**Rattus norvegicus Sv2c Synaptic vesicle glycoprotein 2C**

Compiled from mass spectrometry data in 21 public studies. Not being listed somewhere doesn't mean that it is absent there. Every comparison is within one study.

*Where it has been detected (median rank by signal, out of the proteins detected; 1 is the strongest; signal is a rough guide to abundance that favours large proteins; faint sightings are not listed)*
spinal cord — no. 930 of 5500 (4 studies, 600 to 1300)
spinal dorsal horn — no. 860 of 1700 (1 study)
nucleus accumbens — no. 1900 of 5900 (2 studies, 1400 to 2500)
brain — no. 1700 of 3200 (4 studies, 1200 to 2900)
frontal cortex — no. 2800 of 5800 (2 studies, 2400 to 3100)
lateral septum — no. 2300 of 3800 (1 study)
hippocampus — no. 3000 of 5600 (5 studies, 2100 to 4300)
medial prefrontal cortex — no. 2800 of 4500 (1 study)
medial amygdala — no. 2800 of 4500 (1 study)

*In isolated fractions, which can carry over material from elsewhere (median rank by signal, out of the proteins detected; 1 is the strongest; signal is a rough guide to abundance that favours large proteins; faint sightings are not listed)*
brain, synaptic vesicles — no. 130 of 2300 (2 studies, 92 to 170)

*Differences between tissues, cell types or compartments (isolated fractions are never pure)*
Rattus norvegicus brain | synaptic vesicle fraction vs synaptosome fraction | 47-fold higher (n=3)